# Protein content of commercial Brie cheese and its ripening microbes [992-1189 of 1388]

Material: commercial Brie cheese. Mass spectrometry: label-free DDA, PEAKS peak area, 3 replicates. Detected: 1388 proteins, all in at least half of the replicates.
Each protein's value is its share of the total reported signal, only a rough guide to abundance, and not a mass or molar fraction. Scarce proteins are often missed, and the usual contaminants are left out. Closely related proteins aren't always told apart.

992. PCAMFM013_S038g000092 (NADH dehydrogenase [ubiquinone] 1 alpha subcomplex subunit 1) [A0A0G4PT70] from Penicillium camemberti [2.9 ppm, seen in 2 of 3]
993. COL18A1 (Collagen type XVIII alpha 1 chain) [F1N6W9] from Bos taurus [2.9 ppm]
994. PCAMFM013_S019g000009 (Uncharacterized protein) [A0A0G4PK93] from Penicillium camemberti [2.9 ppm, seen in 2 of 3]
995. PCAMFM013_S003g000648 (Eukaryotic translation initiation factor 3 subunit F) [A0A0G4P0L2] from Penicillium camemberti [2.9 ppm]
996. PCAMFM013_S005g000307 (Glutamine synthetase) [A0A0G4P4C9] from Penicillium camemberti [2.9 ppm, seen in 2 of 3]
997. BN980_GECA22s01407g (Isocitrate lyase) [A0A0J9XJ79] from Geotrichum candidum [2.8 ppm]
998. PCAMFM013_S015g000282 (Glycoside hydrolase/deacetylase beta/alpha-barrel) [A0A0G4PH74] from Penicillium camemberti [2.8 ppm, seen in 2 of 3]
999. dnaJ (Chaperone protein DnaJ) [Q5M6D0] from Streptococcus thermophilus [2.8 ppm]
1000. PCAMFM013_S013g000069 (Endoplasmic reticulum transmembrane protein) [A0A0G4PET7] from Penicillium camemberti [2.8 ppm, seen in 2 of 3]
1001. sodA (Superoxide dismutase [Mn]) [P0A4J1] from Lactococcus lactis [2.8 ppm]
1002. KLLA0_E22309g (Iron-sulfur cluster biogenesis chaperone, mitochondrial) [Q6CM79] from Kluyveromyces lactis [2.8 ppm, seen in 2 of 3]
1003. A0A3Q1LI44 (Ig-like domain-containing protein) from Bos taurus [2.8 ppm]
1004. HSD17B7 (3beta-hydroxysteroid 3-dehydrogenase) [A4FUD2] from Bos taurus [2.8 ppm]
1005. PCAMFM013_S021g000129 (Phosphoacetylglucosamine mutase) [A0A0G4PLG7] from Penicillium camemberti [2.8 ppm, seen in 2 of 3]
1006. PCAMFM013_S001g000136 (2 3-cyclic-nucleotide 2-phosphodiesterase) [A0A0G4NSX9] from Penicillium camemberti [2.8 ppm, seen in 2 of 3]
1007. PCAMFM013_S024g000083 (Clathrin light chain) [A0A0G4PNV4] from Penicillium camemberti [2.8 ppm, seen in 2 of 3]
1008. PCAMFM013_S001g000795 (Pyruvate decarboxylase) [A0A0G4NUV9] from Penicillium camemberti [2.8 ppm, seen in 2 of 3]
1009. PCAMFM013_S014g000280 (Deoxyuridine 5'-triphosphate nucleotidohydrolase) [A0A0G4PGC9] from Penicillium camemberti [2.7 ppm, seen in 2 of 3]
1010. APOA4 (Apolipoprotein A-IV) [A0A3Q1MZJ9] from Bos taurus [2.7 ppm]
1011. atpD (ATP synthase subunit beta) [Q02XA5] from Lactococcus lactis [2.7 ppm, seen in 2 of 3]
1012. dpr (Peroxide resistance protein non-heme iron-containing ferritin) [Q5M4Y8] from Streptococcus thermophilus [2.7 ppm]
1013. DV451_002835 (Heat shock protein SSC1 mitochondrial) [A0A9P5KTT8] from Geotrichum candidum [2.7 ppm, seen in 2 of 3]
1014. cyn1 (Cyanate hydratase) [A0A0G4P3D1] from Penicillium camemberti [2.7 ppm]
1015. PCAMFM013_S004g000246 (Str. FM013) [A0A0G4P1U7] from Penicillium camemberti [2.7 ppm, seen in 2 of 3]
1016. PCAMFM013_S014g000254 (Protein transport protein SEC23) [A0A0G4PGA7] from Penicillium camemberti [2.7 ppm, seen in 2 of 3]
1017. COL14A1 (Collagen type XIV alpha 1 chain) [A0A3Q1N775] from Bos taurus [2.7 ppm]
1018. PCAMFM013_S004g000079 (E2 ubiquitin-conjugating enzyme) [A0A0G4P1I0] from Penicillium camemberti [2.7 ppm, seen in 2 of 3]
1019. PCAMFM013_S026g000122 (ATP citrate synthase) [A0A0G4PP85] from Penicillium camemberti [2.6 ppm, seen in 2 of 3]
1020. rpoA (DNA-directed RNA polymerase subunit alpha) [Q5M2D9] from Streptococcus thermophilus [2.6 ppm]
1021. rpsM (Small ribosomal subunit protein uS13) [Q5M2D7] from Streptococcus thermophilus [2.6 ppm]
1022. CXCL12 (Stromal cell-derived factor 1) [A0A3Q1LKC4] from Bos taurus [2.6 ppm]
1023. C5 (Complement C5) [F1MY85] from Bos taurus [2.6 ppm]
1024. CTSZ (Cathepsin Z) [P05689] from Bos taurus [2.6 ppm]
1025. PCAMFM013_S002g000628 (Diphosphomevalonate decarboxylase) [A0A0G4NXB2] from Penicillium camemberti [2.6 ppm, seen in 2 of 3]
1026. PCAMFM013_S002g000711 (Dimeric alpha-beta barrel) [A0A0G4NXR4] from Penicillium camemberti [2.6 ppm, seen in 2 of 3]
1027. PCAMFM013_S014g000005 (Nucleotide-binding alpha-beta plait) [A0A0G4PFJ3] from Penicillium camemberti [2.6 ppm]
1028. PCAMFM013_S028g000045 (Heat shock protein Hsp70) [A0A0G4PPY8] from Penicillium camemberti [2.6 ppm, seen in 2 of 3]
1029. DEHA2C09306g (Pyruvate carboxylase) [Q6BUN7] from Debaryomyces hansenii [2.6 ppm, seen in 2 of 3]
1030. PCAMFM013_S005g000227 (Gamma-glutamyltranspeptidase) [A0A0G4P464] from Penicillium camemberti [2.5 ppm]
1031. MAS2 (Alpha-MPP) [W0T561] from Kluyveromyces marxianus [2.5 ppm]
1032. PCAMFM013_S044g000039 (MAP Kinase Interacting Kinase) [A0A0G4PUL3] from Penicillium camemberti [2.5 ppm, seen in 2 of 3]
1033. PCAMFM013_S001g000698 (Aldolase-type TIM barrel) [A0A0G4NUI4] from Penicillium camemberti [2.5 ppm]
1034. PCAMFM013_S015g000136 (Nucleotide-binding alpha-beta plait) [A0A0G4PH42] from Penicillium camemberti [2.5 ppm]
1035. stu1983 (Alkaline shock response membrane anchor protein AmaP) [Q5M269] from Streptococcus thermophilus [2.5 ppm]
1036. PCAMFM013_S004g000025 (Aldose 1-epimerase) [A0A0G4P194] from Penicillium camemberti [2.5 ppm, seen in 2 of 3]
1037. S100A12 (Protein S100-A12) [P79105] from Bos taurus [2.5 ppm]
1038. PCAMFM013_S008g000319 (ADP-ribosylation factor) [A0A0G4P9B2] from Penicillium camemberti [2.5 ppm]
1039. PCAMFM013_S010g000305 (Fatty oxidation complex alpha subunit FadB) [A0A0G4PC28] from Penicillium camemberti [2.5 ppm]
1040. PCAMFM013_S001g000827 (Glutathione peroxidase) [A0A0G4NUX3] from Penicillium camemberti [2.4 ppm, seen in 2 of 3]
1041. PCAMFM013_S028g000070 (Probable beta-galactosidase B) [A0A0G4PQ15] from Penicillium camemberti [2.4 ppm]
1042. SDF4 (45 kDa calcium-binding protein) [Q3ZBZ1] from Bos taurus [2.4 ppm, seen in 2 of 3]
1043. PCAMFM013_S011g000124 (PLC-like phosphodiesterase TIM beta/alpha-barrel domain) [A0A0G4PCQ8] from Penicillium camemberti [2.4 ppm]
1044. PCAMFM013_S025g000006 (DUF1524 domain-containing protein) [A0A0G4PP30] from Penicillium camemberti [2.4 ppm, seen in 2 of 3]
1045. BN980_GECA32s02265g (Tubulin beta chain) [A0A0J9XKX6] from Geotrichum candidum [2.4 ppm, seen in 2 of 3]
1046. PCAMFM013_S018g000070 (ATPase AAA+ type core) [A0A0G4PJ12] from Penicillium camemberti [2.3 ppm, seen in 2 of 3]
1047. PCAMFM013_S062g000023 (Probable electron transfer flavoprotein subunit alpha) [A0A0G4PXN1] from Penicillium camemberti [2.3 ppm, seen in 2 of 3]
1048. PCAMFM013_S017g000237 (hydroxymethylglutaryl-CoA lyase) [A0A0G4PIT3] from Penicillium camemberti [2.3 ppm, seen in 2 of 3]
1049. PCAMFM013_S013g000322 (Fatty acid synthase subunit alpha) [A0A0G4PFG7] from Penicillium camemberti [2.3 ppm, seen in 2 of 3]
1050. CATHL7 (Cathelicidin-7) [P56425] from Bos taurus [2.3 ppm, seen in 2 of 3]
1051. HPSE (Heparanase) [F1N1G1] from Bos taurus [2.3 ppm]
1052. PCAMFM013_S003g000729 (glycerol-3-phosphate dehydrogenase) [A0A0G4P0T4] from Penicillium camemberti [2.3 ppm, seen in 2 of 3]
1053. PCAMFM013_S004g000521 (Glutathione-dependent formaldehyde-activating GFA) [A0A0G4P2N4] from Penicillium camemberti [2.3 ppm]
1054. MUC1 (Mucin-1) [Q8WML4] from Bos taurus [2.3 ppm]
1055. LSS (Terpene cyclase/mutase family member) [A0JND6] from Bos taurus [2.3 ppm]
1056. pepC (Aminopeptidase) [Q5M650] from Streptococcus thermophilus [2.2 ppm, seen in 2 of 3]
1057. A0AAA9TJF1 (Uncharacterized protein) from Bos taurus [2.2 ppm, seen in 2 of 3]
1058. P82943 (Regakine-1) from Bos taurus [2.2 ppm]
1059. PCAMFM013_S006g000049 (Gamma interferon inducible lysosomal thiol reductase GILT) [A0A0G4P5G0] from Penicillium camemberti [2.2 ppm, seen in 2 of 3]
1060. RAB7A (Ras-related protein Rab-7a) [A0A3Q1M3K7] from Bos taurus [2.2 ppm]
1061. PCAMFM013_S001g000993 (Coronin) [A0A0G4NVC4] from Penicillium camemberti [2.2 ppm, seen in 2 of 3]
1062. ftsZ (Cell division protein FtsZ) [Q5M4X8] from Streptococcus thermophilus [2.2 ppm]
1063. PCAMFM013_S002g000290 (Crotonase core) [A0A0G4NWI8] from Penicillium camemberti [2.2 ppm]
1064. PCAMFM013_S001g000453 (tripeptidyl-peptidase II) [A0A0G4NTU7] from Penicillium camemberti [2.2 ppm]
1065. SAR1A (Small COPII coat GTPase SAR1A) [Q3T0D7] from Bos taurus [2.2 ppm]
1066. SERPINF2 (Serpin family F member 2) [A0AAA9S0T2] from Bos taurus [2.2 ppm, seen in 2 of 3]
1067. KLLA0_E00573g (60S ribosomal protein L8) [B4UN96] from Kluyveromyces lactis [2.2 ppm, seen in 2 of 3]
1068. DEHA2D11968g (60S ribosomal protein L8) [Q6BS31] from Debaryomyces hansenii [2.2 ppm, seen in 2 of 3]
1069. RPL8B (60S ribosomal protein L8) [W0TKM4] from Kluyveromyces marxianus [2.2 ppm, seen in 2 of 3]
1070. DEHA2B15268g (DEHA2B15268p) [Q6BS28] from Debaryomyces hansenii [2.1 ppm, seen in 2 of 3]
1071. PCAMFM013_S005g000449 (Pectin lyase fold/virulence factor) [A0A0G4P4M6] from Penicillium camemberti [2.1 ppm, seen in 2 of 3]
1072. PCAMFM013_S014g000198 (40S ribosomal protein S30) [A0A0G4PG72] from Penicillium camemberti [2.1 ppm, seen in 2 of 3]
1073. PCAMFM013_S006g000039 (Glutathione S-transferase C-terminal-like) [A0A0G4P5E8] from Penicillium camemberti [2.1 ppm, seen in 2 of 3]
1074. A0A3Q1MGZ6 (Serpin domain-containing protein) from Bos taurus [2.1 ppm]
1075. PCAMFM013_S008g000400 (Cytochrome b5) [A0A0G4P9H9] from Penicillium camemberti [2.1 ppm, seen in 2 of 3]
1076. PCAMFM013_S006g000441 (Complex 1 LYR protein) [A0A0G4P6F0] from Penicillium camemberti [2.1 ppm, seen in 2 of 3]
1077. TPI1 (Triosephosphate isomerase) [Q6BMB8] from Debaryomyces hansenii [2.1 ppm, seen in 2 of 3]
1078. PCAMFM013_S029g000004 (Mitochondrial substrate carrier) [A0A0G4PQY8] from Penicillium camemberti [2.1 ppm, seen in 2 of 3]
1079. DV451_002510 (proteasome endopeptidase complex) [A0A9P5G760] from Geotrichum candidum [2.1 ppm]
1080. LOC100336868 (Sushi domain-containing protein) [F1MC45] from Bos taurus [2.1 ppm, seen in 2 of 3]
1081. PCAMFM013_S003g000721 (WD40/YVTN repeat-like-containing domain) [A0A0G4P0W7] from Penicillium camemberti [2 ppm, seen in 2 of 3]
1082. PCAMFM013_S003g000532 (Tctex-1) [A0A0G4P080] from Penicillium camemberti [2 ppm]
1083. LOC510860 (C4b-binding protein alpha-like) [Q1RMN9] from Bos taurus [2 ppm]
1084. PCAMFM013_S004g000535 (deoxyribose-phosphate aldolase) [A0A0G4P2Q8] from Penicillium camemberti [2 ppm, seen in 2 of 3]
1085. trpB (Tryptophan synthase beta chain) [Q5M350] from Streptococcus thermophilus [2 ppm]
1086. tuf (Elongation factor Tu) [Q9CEI0] from Lactococcus lactis [2 ppm]
1087. PCAMFM013_S014g000307 (F-actin-capping protein subunit beta) [A0A0G4PGG5] from Penicillium camemberti [2 ppm, seen in 2 of 3]
1088. PCAMFM013_S045g000005 (Nucleotide-binding alpha-beta plait) [A0A0G4PVE1] from Penicillium camemberti [2 ppm]
1089. PCAMFM013_S024g000121 (CCT-theta) [A0A0G4PP28] from Penicillium camemberti [2 ppm, seen in 2 of 3]
1090. SNAP23 (Synaptosomal-associated protein) [Q2T9M8] from Bos taurus [2 ppm]
1091. HRAS (small monomeric GTPase) [G3N1U2] from Bos taurus [2 ppm]
1092. PCAMFM013_S007g000217 (Str. FM013) [A0A0G4P7E0] from Penicillium camemberti [2 ppm, seen in 2 of 3]
1093. PCAMFM013_S001g000319 (Glucose-6-phosphate 1-epimerase) [A0A0G4NTS5] from Penicillium camemberti [2 ppm, seen in 2 of 3]
1094. PCAMFM013_S002g000683 (Major sperm protein) [A0A0G4NXG8] from Penicillium camemberti [2 ppm]
1095. PCAMFM013_S007g000507 (isopentenyl-diphosphate Delta-isomerase) [A0A0G4P875] from Penicillium camemberti [2 ppm, seen in 2 of 3]
1096. PCAMFM013_S023g000104 (Small nuclear ribonucleoprotein Sm D2) [A0A0G4PN90] from Penicillium camemberti [1.9 ppm, seen in 2 of 3]
1097. PCAMFM013_S007g000248 (T-complex protein 1 subunit gamma) [A0A0G4P7J7] from Penicillium camemberti [1.9 ppm, seen in 2 of 3]
1098. PCAMFM013_S021g000114 (Str. FM013) [A0A0G4PLF2] from Penicillium camemberti [1.9 ppm, seen in 2 of 3]
1099. greA (Transcription elongation factor GreA) [Q5M638] from Streptococcus thermophilus [1.9 ppm]
1100. PCAMFM013_S005g000068 (Gelsolin) [A0A0G4P3P0] from Penicillium camemberti [1.9 ppm, seen in 2 of 3]
1101. mip (Macrophage infectivity potentiator-related protein putative) [Q5M546] from Streptococcus thermophilus [1.9 ppm]
1102. PCAMFM013_S011g000130 (Ubiquitin-conjugating enzyme/RWD-like) [A0A0G4PCT3] from Penicillium camemberti [1.9 ppm, seen in 2 of 3]
1103. BN980_GECA12s00527g (Ketol-acid reductoisomerase mitochondrial) [A0A0J9XDR2] from Geotrichum candidum [1.9 ppm, seen in 2 of 3]
1104. ILV5 (Ketol-acid reductoisomerase mitochondrial) [W0TAV6] from Kluyveromyces marxianus [1.9 ppm, seen in 2 of 3]
1105. KLLA0_A02673g (Ketol-acid reductoisomerase mitochondrial) [Q6CY71] from Kluyveromyces lactis [1.9 ppm, seen in 2 of 3]
1106. PCAMFM013_S001g001031 (arginine--tRNA ligase) [A0A0G4NVE4] from Penicillium camemberti [1.9 ppm, seen in 2 of 3]
1107. PCAMFM013_S009g000327 (NADH:ubiquinone oxidoreductase 24kDa subunit) [A0A0G4PAP0] from Penicillium camemberti [1.9 ppm, seen in 2 of 3]
1108. PCAMFM013_S002g000090 (Arginine-requiring protein 2) [A0A0G4NVX9] from Penicillium camemberti [1.9 ppm, seen in 2 of 3]
1109. PCAMFM013_S012g000012 (Mechanosensitive ion channel protein) [A0A0G4PDK1] from Penicillium camemberti [1.9 ppm, seen in 2 of 3]
1110. ANXA5 (Annexin A5) [P81287] from Bos taurus [1.9 ppm]
1111. PCAMFM013_S003g000108 (ATPase AAA+ type core) [A0A0G4NZ12] from Penicillium camemberti [1.9 ppm]
1112. lacD (Tagatose 1 6-diphosphate aldolase) [Q02VC1] from Lactococcus lactis [1.9 ppm]
1113. PCAMFM013_S017g000029 (Eukaryotic translation initiation factor 3 subunit M) [A0A0G4PIP4] from Penicillium camemberti [1.9 ppm, seen in 2 of 3]
1114. metK (S-adenosylmethionine synthase) [Q9CEE0] from Lactococcus lactis [1.8 ppm]
1115. gloA (Aldoketomutase) [Q5M3A3] from Streptococcus thermophilus [1.8 ppm]
1116. PCAMFM013_S011g000375 (proline--tRNA ligase) [A0A0G4PDJ6] from Penicillium camemberti [1.8 ppm]
1117. purB (Adenylosuccinate lyase) [Q5M6I6] from Streptococcus thermophilus [1.8 ppm]
1118. PCAMFM013_S006g000336 (Armadillo-type fold) [A0A0G4P645] from Penicillium camemberti [1.8 ppm, seen in 2 of 3]
1119. PCAMFM013_S007g000034 (coproporphyrinogen oxidase) [A0A0G4P6T4] from Penicillium camemberti [1.8 ppm, seen in 2 of 3]
1120. CD109 (CD109 molecule) [A0A3Q1N1N6] from Bos taurus [1.8 ppm]
1121. PCAMFM013_S004g000764 (Endonuclease/exonuclease/phosphatase) [A0A0G4P3F0] from Penicillium camemberti [1.8 ppm, seen in 2 of 3]
1122. LOC518526 (Platelet glycoprotein 4) [F1ML83] from Bos taurus [1.8 ppm]
1123. PCAMFM013_S011g000347 (uracil phosphoribosyltransferase) [A0A0G4PDH0] from Penicillium camemberti [1.8 ppm, seen in 2 of 3]
1124. PCAMFM013_S025g000064 (Necrosis inducing) [A0A0G4PPF8] from Penicillium camemberti [1.8 ppm]
1125. PCAMFM013_S022g000108 (Histidine phosphatase superfamily clade-2) [A0A0G4PMR4] from Penicillium camemberti [1.8 ppm, seen in 2 of 3]
1126. PCAMFM013_S007g000026 (Mov34/MPN/PAD-1) [A0A0G4P6T5] from Penicillium camemberti [1.8 ppm]
1127. RPT2 (26S protease regulatory subunit 4 homolog) [W0TBK9] from Kluyveromyces marxianus [1.8 ppm, seen in 2 of 3]
1128. PCAMFM013_S021g000224 (Intradiol ring-cleavage dioxygenase core) [A0A0G4PLP7] from Penicillium camemberti [1.8 ppm, seen in 2 of 3]
1129. PCAMFM013_S016g000073 (Transmembrane receptor eukaryota) [A0A0G4PHG1] from Penicillium camemberti [1.7 ppm, seen in 2 of 3]
1130. NME1-1 (Nucleoside diphosphate kinase A 1) [P52174] from Bos taurus [1.7 ppm]
1131. PCAMFM013_S018g000009 (Aldehyde/histidinol dehydrogenase) [A0A0G4PJD7] from Penicillium camemberti [1.7 ppm, seen in 2 of 3]
1132. PCAMFM013_S015g000089 (Aldo/keto reductase) [A0A0G4PGQ2] from Penicillium camemberti [1.7 ppm, seen in 2 of 3]
1133. PCAMFM013_S019g000181 (2-isopropylmalate synthase) [A0A0G4PK76] from Penicillium camemberti [1.7 ppm, seen in 2 of 3]
1134. PCAMFM013_S003g000122 (Crotonase core) [A0A0G4NZ42] from Penicillium camemberti [1.7 ppm, seen in 2 of 3]
1135. metN (Methionine import ATP-binding protein MetN) [Q5M5Z2] from Streptococcus thermophilus [1.7 ppm]
1136. AOX4 (aldehyde oxidase) [E1BL62] from Bos taurus [1.7 ppm, seen in 2 of 3]
1137. PCAMFM013_S017g000256 (Acyltransferase ChoActase/COT/CPT) [A0A0G4PJB1] from Penicillium camemberti [1.7 ppm, seen in 2 of 3]
1138. PCAMFM013_S038g000059 (ATP-dependent RNA helicase) [A0A0G4PU24] from Penicillium camemberti [1.7 ppm, seen in 2 of 3]
1139. frr (Ribosome-recycling factor) [Q5M5M9] from Streptococcus thermophilus [1.7 ppm]
1140. aroG2 (Phospho-2-dehydro-3-deoxyheptonate aldolase) [Q5M2S4] from Streptococcus thermophilus [1.7 ppm]
1141. S100A9 (Protein S100-A9) [P28783] from Bos taurus [1.7 ppm]
1142. PCAMFM013_S001g000938 (Alkyl hydroperoxide reductase/ Thiol specific antioxidant/ Mal allergen) [A0A0G4NV83] from Penicillium camemberti [1.7 ppm, seen in 2 of 3]
1143. PCAMFM013_S009g000117 (S-methyl-5'-thioadenosine phosphorylase) [A0A0G4PA42] from Penicillium camemberti [1.7 ppm]
1144. CFD (Complement factor D) [Q3T0A3] from Bos taurus [1.7 ppm]
1145. FST (Follistatin) [P50291] from Bos taurus [1.6 ppm]
1146. DEHA2B05896g (Glycogen [starch] synthase) [Q6BX52] from Debaryomyces hansenii [1.6 ppm, seen in 2 of 3]
1147. PCAMFM013_S001g000555 (Str. FM013) [A0A0G4NU56] from Penicillium camemberti [1.6 ppm, seen in 2 of 3]
1148. PCAMFM013_S020g000137 (Aminotransferase class-II pyridoxal-phosphate binding site) [A0A0G4PLF1] from Penicillium camemberti [1.6 ppm, seen in 2 of 3]
1149. PCAMFM013_S002g000369 (Branched-chain-amino-acid aminotransferase) [A0A0G4NX33] from Penicillium camemberti [1.6 ppm, seen in 2 of 3]
1150. PCAMFM013_S001g000736 (Str. FM013) [A0A0G4NUN0] from Penicillium camemberti [1.6 ppm]
1151. PCAMFM013_S002g000160 (CCT-beta) [A0A0G4NW49] from Penicillium camemberti [1.6 ppm, seen in 2 of 3]
1152. stu1162 (Polar amino acid ABC uptake transporter substrate binding protein) [Q5M444] from Streptococcus thermophilus [1.6 ppm]
1153. rpsH (Small ribosomal subunit protein uS8) [C2KI49] from Leuconostoc mesenteroides [1.6 ppm, seen in 2 of 3]
1154. PCAMFM013_S009g000084 (DUF1688 domain-containing protein) [A0A0G4PA39] from Penicillium camemberti [1.6 ppm, seen in 2 of 3]
1155. PCAMFM013_S021g000081 (Ras small GTPase Ras type) [A0A0G4PLV4] from Penicillium camemberti [1.6 ppm]
1156. PCAMFM013_S032g000010 (homocitrate synthase) [A0A0G4PRC9] from Penicillium camemberti [1.6 ppm, seen in 2 of 3]
1157. PCAMFM013_S007g000334 (Str. FM013) [A0A0G4P7Q0] from Penicillium camemberti [1.6 ppm, seen in 2 of 3]
1158. CATHL5 (Cathelicidin 5) [A0A452DIN2] from Bos taurus [1.5 ppm]
1159. PCAMFM013_S016g000094 (Guanine nucleotide-binding protein beta subunit) [A0A0G4PHU9] from Penicillium camemberti [1.5 ppm]
1160. CP (ferroxidase) [F1N076] from Bos taurus [1.5 ppm, seen in 2 of 3]
1161. PCAMFM013_S015g000043 (Acyl-CoA dehydrogenase N-terminal) [A0A0G4PGS1] from Penicillium camemberti [1.5 ppm, seen in 2 of 3]
1162. atpA (ATP synthase subunit alpha) [Q02XA3] from Lactococcus lactis [1.5 ppm]
1163. PCAMFM013_S016g000264 (Ras small GTPase Rab type) [A0A0G4PIF1] from Penicillium camemberti [1.5 ppm, seen in 2 of 3]
1164. PCAMFM013_S001g000343 (ATP-dependent 6-phosphofructokinase) [A0A0G4NTK5] from Penicillium camemberti [1.5 ppm, seen in 2 of 3]
1165. asnA (Aspartate--ammonia ligase) [Q5M5S6] from Streptococcus thermophilus [1.5 ppm, seen in 2 of 3]
1166. PCAMFM013_S015g000078 (Cytochrome c oxidase subunit 6 mitochondrial) [A0A0G4PGU3] from Penicillium camemberti [1.5 ppm, seen in 2 of 3]
1167. rplA (Large ribosomal subunit protein uL1) [Q9CE47] from Lactococcus lactis [1.5 ppm, seen in 2 of 3]
1168. RPL31 (Large ribosomal subunit protein eL31) [A0A3Q1NJG8] from Bos taurus [1.5 ppm, seen in 2 of 3]
1169. LOC100138645 (Amine oxidase) [A0A452DHX8] from Bos taurus [1.5 ppm, seen in 2 of 3]
1170. PCAMFM013_S011g000272 (D-3-phosphoglycerate dehydrogenase) [A0A0G4PD71] from Penicillium camemberti [1.5 ppm, seen in 2 of 3]
1171. PCAMFM013_S010g000200 (Mitogen-activated protein kinase) [A0A0G4PBR3] from Penicillium camemberti [1.5 ppm, seen in 2 of 3]
1172. DEHA2C17204g (Glutamate dehydrogenase) [Q6BTN2] from Debaryomyces hansenii [1.5 ppm]
1173. PCAMFM013_S009g000041 (Str. FM013) [A0A0G4P9V7] from Penicillium camemberti [1.5 ppm, seen in 2 of 3]
1174. PCAMFM013_S007g000038 (Mitochondrial substrate carrier) [A0A0G4P6X3] from Penicillium camemberti [1.5 ppm, seen in 2 of 3]
1175. trpS (Tryptophan--tRNA ligase) [Q5M234] from Streptococcus thermophilus [1.5 ppm]
1176. PCAMFM013_S006g000371 (ATP adenylyltransferase) [A0A0G4P692] from Penicillium camemberti [1.5 ppm]
1177. PCAMFM013_S016g000061 (Short-chain dehydrogenase/reductase SDR) [A0A0G4PHC5] from Penicillium camemberti [1.4 ppm]
1178. purB (Adenylosuccinate lyase) [F9UTG2] from Lactiplantibacillus plantarum [1.4 ppm]
1179. stu1579 (Polar amino acid ABC uptake transporter substrate binding protein) [Q5M359] from Streptococcus thermophilus [1.4 ppm]
1180. SDCBP (Syndecan binding protein) [A0AAA9TDJ4] from Bos taurus [1.4 ppm, seen in 2 of 3]
1181. fhs (Formate--tetrahydrofolate ligase) [C2KKS1] from Leuconostoc mesenteroides [1.4 ppm]
1182. PCAMFM013_S015g000219 (GTP-binding protein HSR1-related) [A0A0G4PH34] from Penicillium camemberti [1.4 ppm, seen in 2 of 3]
1183. malQ (4-alpha-glucanotransferase) [Q5M4E4] from Streptococcus thermophilus [1.4 ppm, seen in 2 of 3]
1184. PCAMFM013_S021g000068 (ATPase AAA+ type core) [A0A0G4PLU3] from Penicillium camemberti [1.4 ppm, seen in 2 of 3]
1185. rpsD (Small ribosomal subunit protein uS4) [Q032G4] from Lactococcus lactis [1.4 ppm]
1186. GPD1 (Glycerol-3-phosphate dehydrogenase) [A0A452DJJ3] from Bos taurus [1.4 ppm]
1187. bcaT (Branched-chain-amino-acid aminotransferase) [Q5M5A1] from Streptococcus thermophilus [1.4 ppm, seen in 2 of 3]
1188. gapB (Glyceraldehyde-3-phosphate dehydrogenase) [Q9CDH4] from Lactococcus lactis [1.4 ppm]
1189. purF (Amidophosphoribosyltransferase) [Q5M6J6] from Streptococcus thermophilus [1.4 ppm]